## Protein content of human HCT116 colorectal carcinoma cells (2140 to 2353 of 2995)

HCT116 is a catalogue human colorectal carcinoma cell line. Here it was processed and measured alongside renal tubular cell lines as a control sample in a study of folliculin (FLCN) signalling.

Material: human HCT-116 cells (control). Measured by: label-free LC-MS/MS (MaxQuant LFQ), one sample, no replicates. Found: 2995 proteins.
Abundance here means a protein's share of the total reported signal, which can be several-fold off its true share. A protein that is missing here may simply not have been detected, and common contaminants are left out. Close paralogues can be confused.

| rank | gene | protein id | protein name | abundance (ppm) |
| --- | --- | --- | --- | --- |
| 2140 | THG1L | Q9NWX6 | Probable tRNA(His) guanylyltransferase | 22 |
| 2141 | TNKS1BP1 | Q9C0C2 | 182 kDa tankyrase-1-binding protein | 22 |
| 2142 | WBP11 | Q9Y2W2 | WW domain-binding protein 11 | 22 |
| 2143 | VAMP7 | P51809 | Vesicle-associated membrane protein 7 | 22 |
| 2144 | LSM8 | O95777 | U6 snRNA-associated Sm-like protein LSm8 | 22 |
| 2145 | EGFR/ERBB2 | P00533 | Epidermal growth factor receptor | 22 |
| 2146 | SYMPK | Q92797 | Symplekin | 22 |
| 2147 | CLPTM1 | O96005 | Putative lipid scramblase CLPTM1 | 22 |
| 2148 | MIPEP | Q99797 | Mitochondrial intermediate peptidase | 22 |
| 2149 | ABHD11 | Q8NFV4 | sn-1-specific diacylglycerol lipase ABHD11 | 22 |
| 2150 | MPHOSPH6 | Q99547 | M-phase phosphoprotein 6 | 22 |
| 2151 | FTL | P02792 | Ferritin light chain | 22 |
| 2152 | ALDH16A1 | Q8IZ83 | Aldehyde dehydrogenase family 16 member A1 | 22 |
| 2153 | HSPA1L | P34931 | Heat shock 70 kDa protein 1-like | 22 |
| 2154 | PQBP1 | O60828 | Polyglutamine-binding protein 1 | 22 |
| 2155 | ALDH5A1 | P51649 | Succinate-semialdehyde dehydrogenase, mitochondrial | 21 |
| 2156 | CHCHD6 | Q9BRQ6 | MICOS complex subunit MIC25 | 21 |
| 2157 | PPP4R1 | Q8TF05 | Serine/threonine-protein phosphatase 4 regulatory subunit 1 | 21 |
| 2158 | IGBP1 | P78318 | Immunoglobulin-binding protein 1 | 21 |
| 2159 | SEPTIN8 | Q92599 | Septin-8 | 21 |
| 2160 | MRPS2 | Q9Y399 | Small ribosomal subunit protein uS2m | 21 |
| 2161 | UBXN4 | Q92575 | UBX domain-containing protein 4 | 21 |
| 2162 | PTPN23 | Q9H3S7 | Tyrosine-protein phosphatase non-receptor type 23 | 21 |
| 2163 | CALB2 | P22676 | Calretinin | 21 |
| 2164 | GADD45GIP1 | Q8TAE8 | Large ribosomal subunit protein mL64 | 21 |
| 2165 | DDX50 | Q9BQ39 | ATP-dependent RNA helicase DDX50 | 21 |
| 2166 | TBC1D4/TBC1D1 | O60343 | TBC1 domain family member 4 | 21 |
| 2167 | PRKRA | O75569 | Interferon-inducible double-stranded RNA-dependent protein kinase activator A | 21 |
| 2168 | SLC25A1 | P53007 | Tricarboxylate transport protein, mitochondrial | 21 |
| 2169 | MOV10 | Q9HCE1 | Helicase MOV-10 | 21 |
| 2170 | LYRM7 | Q5U5X0 | Complex III assembly factor LYRM7 | 21 |
| 2171 | ELP2 | Q6IA86 | Elongator complex protein 2 | 21 |
| 2172 | LTV1 | Q96GA3 | Protein LTV1 homolog | 21 |
| 2173 | DIS3L2 | Q8IYB7 | DIS3-like exonuclease 2 | 21 |
| 2174 | EXOC4 | Q96A65 | Exocyst complex component 4 | 21 |
| 2175 | CAMK2D | Q13557 | Calcium/calmodulin-dependent protein kinase type II subunit delta | 21 |
| 2176 | PPIL3 | Q9H2H8 | Peptidyl-prolyl cis-trans isomerase-like 3 | 21 |
| 2177 | GPX4 | P36969 | Phospholipid hydroperoxide glutathione peroxidase GPX4 | 21 |
| 2178 | LBR | Q14739 | Delta(14)-sterol reductase LBR | 21 |
| 2179 | NELFE | P18615 | Negative elongation factor E | 21 |
| 2180 | NUP88 | Q99567 | Nuclear pore complex protein Nup88 | 21 |
| 2181 | ALDH2 | P05091 | Aldehyde dehydrogenase, mitochondrial | 21 |
| 2182 | ZC3H18 | Q86VM9 | Zinc finger CCCH domain-containing protein 18 | 21 |
| 2183 | BAIAP2L1 | Q9UHR4 | BAR/IMD domain-containing adapter protein 2-like 1 | 21 |
| 2184 | ILKAP | Q9H0C8 | Integrin-linked kinase-associated serine/threonine phosphatase 2C | 21 |
| 2185 | PSPH | P78330 | Phosphoserine phosphatase | 21 |
| 2186 | UBA3 | Q8TBC4 | NEDD8-activating enzyme E1 catalytic subunit | 21 |
| 2187 | DYNC1LI2 | O43237 | Cytoplasmic dynein 1 light intermediate chain 2 | 21 |
| 2188 | MCAT | Q8IVS2 | Malonyl-CoA-acyl carrier protein transacylase, mitochondrial | 20 |
| 2189 | DYNLT1 | P63172 | Dynein light chain Tctex-type 1 | 20 |
| 2190 | KEAP1 | Q14145 | Kelch-like ECH-associated protein 1 | 20 |
| 2191 | GNL2 | Q13823 | Nucleolar GTP-binding protein 2 | 20 |
| 2192 | NEK9/MACROH2A2 | Q8TD19 | Serine/threonine-protein kinase Nek9 | 20 |
| 2193 | PPHLN1 | Q8NEY8 | Periphilin-1 | 20 |
| 2194 | ADD1 | P35611 | Alpha-adducin | 20 |
| 2195 | OXA1L | Q15070 | Mitochondrial inner membrane protein OXA1L | 20 |
| 2196 | DDX41 | Q9UJV9 | Probable ATP-dependent RNA helicase DDX41 | 20 |
| 2197 | KCTD5 | Q9NXV2 | BTB/POZ domain-containing protein KCTD5 | 20 |
| 2198 | NHLRC2 | Q8NBF2 | NHL repeat-containing protein 2 | 20 |
| 2199 | HARS2 | P49590 | Histidine--tRNA ligase, mitochondrial | 20 |
| 2200 | ILK | Q13418 | Scaffold protein ILK | 20 |
| 2201 | RAB8A | P61006 | Ras-related protein Rab-8A | 20 |
| 2202 | ISY1 | Q9ULR0 | Pre-mRNA-splicing factor ISY1 homolog | 20 |
| 2203 | PKP2 | Q99959 | Plakophilin-2 | 20 |
| 2204 | TMEM165 | Q9HC07 | Putative divalent cation/proton antiporter TMEM165 | 20 |
| 2205 | MRPL48 | Q96GC5 | Large ribosomal subunit protein mL48 | 20 |
| 2206 | ASRGL1 | Q7L266 | Isoaspartyl peptidase/L-asparaginase | 20 |
| 2207 | YRDC | Q86U90 | Threonylcarbamoyl-AMP synthase | 20 |
| 2208 | SNX12 | Q9UMY4 | Sorting nexin-12 | 20 |
| 2209 | COX20 | Q5RI15 | Cytochrome c oxidase assembly protein COX20, mitochondrial | 20 |
| 2210 | WDR18 | Q9BV38 | WD repeat-containing protein 18 | 20 |
| 2211 | GTF3C1 | Q12789 | General transcription factor 3C polypeptide 1 | 20 |
| 2212 | AGL | P35573 | Glycogen debranching enzyme | 20 |
| 2213 | CENPV | Q7Z7K6 | Centromere protein V | 20 |
| 2214 | KIF2C | Q99661 | Kinesin-like protein KIF2C | 20 |
| 2215 | USP9X | Q93008 | Ubiquitin carboxyl-terminal hydrolase 9X | 20 |
| 2216 | PRP4K | Q13523 | Serine/threonine-protein kinase PRP4 homolog | 20 |
| 2217 | TRIP12 | Q14669 | E3 ubiquitin-protein ligase TRIP12 | 20 |
| 2218 | STXBP2 | Q15833 | Syntaxin-binding protein 2 | 20 |
| 2219 | TUBB3/TUBB1 | Q13509 | Tubulin beta-3 chain | 20 |
| 2220 | SPATS2 | Q86XZ4 | Spermatogenesis-associated serine-rich protein 2 | 20 |
| 2221 | MRPS11 | P82912 | Small ribosomal subunit protein uS11m | 20 |
| 2222 | DPP9 | Q86TI2 | Dipeptidyl peptidase 9 | 20 |
| 2223 | RPRD1A | Q96P16 | Regulation of nuclear pre-mRNA domain-containing protein 1A | 20 |
| 2224 | MTPAP | Q9NVV4 | Poly(A) RNA polymerase, mitochondrial | 20 |
| 2225 | USP19 | O94966 | Ubiquitin carboxyl-terminal hydrolase 19 | 20 |
| 2226 | PIP4K2C | Q8TBX8 | Phosphatidylinositol 5-phosphate 4-kinase type-2 gamma | 20 |
| 2227 | CLIP1 | P30622 | CAP-Gly domain-containing linker protein 1 | 20 |
| 2228 | ERCC6L | Q2NKX8 | DNA excision repair protein ERCC-6-like | 20 |
| 2229 | COASY | Q13057 | Bifunctional coenzyme A synthase | 20 |
| 2230 | CDC37L1 | Q7L3B6 | Hsp90 co-chaperone Cdc37-like 1 | 20 |
| 2231 | UBE3A | Q05086 | Ubiquitin-protein ligase E3A | 20 |
| 2232 | MRPL44 | Q9H9J2 | Large ribosomal subunit protein mL44 | 20 |
| 2233 | PPWD1 | Q96BP3 | Peptidylprolyl isomerase domain and WD repeat-containing protein 1 | 20 |
| 2234 | PACSIN3 | Q9UKS6 | Protein kinase C and casein kinase substrate in neurons protein 3 | 19 |
| 2235 | CDK2 | P24941 | Cyclin-dependent kinase 2 | 19 |
| 2236 | FNTA | P49354 | Protein farnesyltransferase/geranylgeranyltransferase type-1 subunit alpha | 19 |
| 2237 | ESF1 | Q9H501 | ESF1 homolog | 19 |
| 2238 | DPH5 | Q9H2P9 | Diphthine methyl ester synthase | 19 |
| 2239 | HSD17B11 | Q8NBQ5 | Estradiol 17-beta-dehydrogenase 11 | 19 |
| 2240 | SMAD2 | Q15796 | Mothers against decapentaplegic homolog 2 | 19 |
| 2241 | LSM14B | Q9BX40 | Protein LSM14 homolog B | 19 |
| 2242 | STXBP4 | Q6ZWJ1 | Syntaxin-binding protein 4 | 19 |
| 2243 | STAMBP | O95630 | STAM-binding protein | 19 |
| 2244 | SCAMP2 | O15127 | Secretory carrier-associated membrane protein 2 | 19 |
| 2245 | MDN1 | Q9NU22 | Midasin | 19 |
| 2246 | UTP14A/UTP14C | Q9BVJ6 | U3 small nucleolar RNA-associated protein 14 homolog A | 19 |
| 2247 | DPF2 | Q92785 | Zinc finger protein ubi-d4 | 19 |
| 2248 | FLYWCH2/FLYWCH1 | Q96CP2 | FLYWCH family member 2 | 19 |
| 2249 | CRLF3 | Q8IUI8 | Cytokine receptor-like factor 3 | 19 |
| 2250 | HYPK | Q9NX55 | Huntingtin-interacting protein K | 19 |
| 2251 | NUBP2 | Q9Y5Y2 | Cytosolic Fe-S cluster assembly factor NUBP2 | 19 |
| 2252 | TATDN1 | Q6P1N9 | Deoxyribonuclease TATDN1 | 19 |
| 2253 | HIP1R/HIP1 | O75146 | Huntingtin-interacting protein 1-related protein | 19 |
| 2254 | ATXN7L3B | Q96GX2 | Ataxin-7-like protein 3B | 19 |
| 2255 | MTX2 | O75431 | Metaxin-2 | 19 |
| 2256 | NME3 | Q13232 | Nucleoside diphosphate kinase 3 | 19 |
| 2257 | DPCD | Q9BVM2 | Protein DPCD | 19 |
| 2258 | FAM83H | Q6ZRV2 | Protein FAM83H | 19 |
| 2259 | EIF2B4 | Q9UI10 | Translation initiation factor eIF2B subunit delta | 19 |
| 2260 | RBM7 | Q9Y580 | RNA-binding protein 7 | 19 |
| 2261 | NCLN | Q969V3 | BOS complex subunit NCLN | 19 |
| 2262 | CFDP1 | Q9UEE9 | Craniofacial development protein 1 | 19 |
| 2263 | THYN1 | Q9P016 | Thymocyte nuclear protein 1 | 19 |
| 2264 | MACF1 | Q9UPN3 | Microtubule-actin cross-linking factor 1, isoforms 1/2/3/4/5 | 19 |
| 2265 | RABEPK | Q7Z6M1 | Rab9 effector protein with kelch motifs | 19 |
| 2266 | GLUL | P15104 | Glutamine synthetase | 19 |
| 2267 | ATAD1 | Q8NBU5 | Outer mitochondrial transmembrane helix translocase | 19 |
| 2268 | RTKN | Q9BST9 | Rhotekin | 19 |
| 2269 | NUP58 | Q9BVL2 | Nucleoporin p58/p45 | 18 |
| 2270 | RIOK1 | Q9BRS2 | Serine/threonine-protein kinase RIO1 | 18 |
| 2271 | SAMM50 | Q9Y512 | Sorting and assembly machinery component 50 homolog | 18 |
| 2272 | TBCE | Q15813 | Tubulin-specific chaperone E | 18 |
| 2273 | PTGES2 | Q9H7Z7 | Prostaglandin E synthase 2 | 18 |
| 2274 | CAVIN3 | Q969G5 | Caveolae-associated protein 3 | 18 |
| 2275 | CDK7 | P50613 | Cyclin-dependent kinase 7 | 18 |
| 2276 | ACTR1B | P42025 | Beta-centractin | 18 |
| 2277 | HSDL2 | Q6YN16 | Hydroxysteroid dehydrogenase-like protein 2 | 18 |
| 2278 | RDH11 | Q8TC12 | Retinol dehydrogenase 11 | 18 |
| 2279 | NELFA | Q9H3P2 | Negative elongation factor A | 18 |
| 2280 | DUS2 | Q9NX74 | tRNA-dihydrouridine(20) synthase [NAD(P)+]-like | 18 |
| 2281 | GSK3A | P49840 | Glycogen synthase kinase-3 alpha | 18 |
| 2282 | POLR2J/POLR2J3/POLR2J2 | P52435 | DNA-directed RNA polymerase II subunit RPB11-a | 18 |
| 2283 | CERT1 | Q9Y5P4 | Ceramide transfer protein | 18 |
| 2284 | LEO1 | Q8WVC0 | RNA polymerase-associated protein LEO1 | 18 |
| 2285 | ZFPL1 | O95159 | Zinc finger protein-like 1 | 18 |
| 2286 | CNOT3 | O75175 | CCR4-NOT transcription complex subunit 3 | 18 |
| 2287 | NUP43 | Q8NFH3 | Nucleoporin Nup43 | 18 |
| 2288 | GON7 | Q9BXV9 | EKC/KEOPS complex subunit GON7 | 18 |
| 2289 | MRPS21 | P82921 | Small ribosomal subunit protein bS21m | 18 |
| 2290 | RING1 | Q06587 | E3 ubiquitin-protein ligase RING1 | 18 |
| 2291 | SEC16A | O15027 | Protein transport protein Sec16A | 18 |
| 2292 | WASF2 | Q9Y6W5 | Actin-binding protein WASF2 | 18 |
| 2293 | SLBP | Q14493 | Histone RNA hairpin-binding protein | 18 |
| 2294 | LIG1 | P18858 | DNA ligase 1 | 18 |
| 2295 | RDH13 | Q8NBN7 | Retinol dehydrogenase 13 | 18 |
| 2296 | GATAD2B | Q8WXI9 | Transcriptional repressor p66-beta | 18 |
| 2297 | PSME3IP1 | Q9GZU8 | PSME3-interacting protein | 18 |
| 2298 | IDI1 | Q13907 | Isopentenyl-diphosphate Delta-isomerase 1 | 18 |
| 2299 | YTHDF1 | Q9BYJ9 | YTH domain-containing family protein 1 | 18 |
| 2300 | RGPD3/RGPD4/RGPD8/… | A6NKT7 | RanBP2-like and GRIP domain-containing protein 3 | 18 |
| 2301 | TXLNG | Q9NUQ3 | Gamma-taxilin | 18 |
| 2302 | SMAD4 | Q13485 | Mothers against decapentaplegic homolog 4 | 18 |
| 2303 | CCDC51 | Q96ER9 | Mitochondrial potassium channel | 18 |
| 2304 | HOOK1 | Q9UJC3 | Protein Hook homolog 1 | 18 |
| 2305 | UAP1 | Q16222 | UDP-N-acetylhexosamine pyrophosphorylase | 18 |
| 2306 | THOC3 | Q96J01 | THO complex subunit 3 | 18 |
| 2307 | ASMTL | O95671 | Probable bifunctional dTTP/UTP pyrophosphatase/methyltransferase protein | 18 |
| 2308 | MED20 | Q9H944 | Mediator of RNA polymerase II transcription subunit 20 | 18 |
| 2309 | EZH2/EZH1 | Q15910 | Histone-lysine N-methyltransferase EZH2 | 18 |
| 2310 | EIF4E2 | O60573 | Eukaryotic translation initiation factor 4E type 2 | 17 |
| 2311 | UFL1 | O94874 | E3 UFM1-protein ligase 1 | 17 |
| 2312 | LSM1 | O15116 | U6 snRNA-associated Sm-like protein LSm1 | 17 |
| 2313 | MOB4 | Q9Y3A3 | MOB-like protein phocein | 17 |
| 2314 | PCLAF | Q15004 | PCNA-associated factor | 17 |
| 2315 | CDK5 | Q00535 | Cyclin-dependent kinase 5 | 17 |
| 2316 | SCAF4 | O95104 | SR-related and CTD-associated factor 4 | 17 |
| 2317 | LLGL2 | Q6P1M3 | LLGL scribble cell polarity complex component 2 | 17 |
| 2318 | GPD1L | Q8N335 | Glycerol-3-phosphate dehydrogenase 1-like protein | 17 |
| 2319 | ARRB2 | P32121 | Beta-arrestin-2 | 17 |
| 2320 | MKLN1 | Q9UL63 | Muskelin | 17 |
| 2321 | ZNF469 | Q96JG9 | Zinc finger protein 469 | 17 |
| 2322 | UBQLN4 | Q9NRR5 | Ubiquilin-4 | 17 |
| 2323 | FIS1 | Q9Y3D6 | Mitochondrial fission 1 protein | 17 |
| 2324 | PRIM2 | P49643 | DNA primase large subunit | 17 |
| 2325 | PRRC1 | Q96M27 | Protein PRRC1 | 17 |
| 2326 | MORC3 | Q14149 | MORC family CW-type zinc finger protein 3 | 17 |
| 2327 | UACA | Q9BZF9 | Uveal autoantigen with coiled-coil domains and ankyrin repeats | 17 |
| 2328 | DHCR24 | Q15392 | Delta(24)-sterol reductase | 17 |
| 2329 | PLAUR | Q03405 | Urokinase plasminogen activator surface receptor | 17 |
| 2330 | DHX38 | Q92620 | Pre-mRNA-splicing factor ATP-dependent RNA helicase PRP16 | 17 |
| 2331 | TMED4 | Q7Z7H5 | Transmembrane emp24 domain-containing protein 4 | 17 |
| 2332 | ARHGAP29 | Q52LW3 | Rho GTPase-activating protein 29 | 17 |
| 2333 | LRRC40 | Q9H9A6 | Leucine-rich repeat-containing protein 40 | 17 |
| 2334 | ESRP1 | Q6NXG1 | Epithelial splicing regulatory protein 1 | 17 |
| 2335 | LAMTOR3 | Q9UHA4 | Ragulator complex protein LAMTOR3 | 17 |
| 2336 | SDF2 | Q99470 | Stromal cell-derived factor 2 | 17 |
| 2337 | TRMT1L | Q7Z2T5 | tRNA (guanine(27)-N(2))-dimethyltransferase | 17 |
| 2338 | PDCL3 | Q9H2J4 | Phosducin-like protein 3 | 17 |
| 2339 | GPHN | Q9NQX3 | Gephyrin | 17 |
| 2340 | ERICH5 | Q6P6B1 | Glutamate-rich protein 5 | 17 |
| 2341 | EMC1 | Q8N766 | ER membrane protein complex subunit 1 | 17 |
| 2342 | IGFBP2 | P18065 | Insulin-like growth factor-binding protein 2 | 17 |
| 2343 | RTF2 | Q9BY42 | Replication termination factor 2 | 17 |
| 2344 | DHX16 | O60231 | Pre-mRNA-splicing factor ATP-dependent RNA helicase DHX16 | 17 |
| 2345 | COX7A2L | O14548 | Cytochrome c oxidase subunit 7A2-like, mitochondrial | 17 |
| 2346 | REXO4 | Q9GZR2 | RNA exonuclease 4 | 17 |
| 2347 | SLC29A1 | Q99808 | Equilibrative nucleoside transporter 1 | 16 |
| 2348 | SPTLC1 | O15269 | Serine palmitoyltransferase 1 | 16 |
| 2349 | SNAP23 | O00161 | Synaptosomal-associated protein 23 | 16 |
| 2350 | DDI2 | Q5TDH0 | Protein DDI1 homolog 2 | 16 |
| 2351 | TRIP10 | Q15642 | Cdc42-interacting protein 4 | 16 |
| 2352 | RBM12B | Q8IXT5 | RNA-binding protein 12B | 16 |
| 2353 | IRF2BP2 | Q7Z5L9 | Interferon regulatory factor 2-binding protein 2 | 16 |